**TG 18:1_16:2_18:2**

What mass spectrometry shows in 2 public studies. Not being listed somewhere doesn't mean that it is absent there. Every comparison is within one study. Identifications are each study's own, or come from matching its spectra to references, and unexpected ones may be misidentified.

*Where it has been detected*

- eye (Mus musculus): 1 study
- skeletal muscle (Mus musculus): 1 study
- white adipose tissue (Mus musculus): 1 study
- fruit (Solanum lycopersicum): 1 study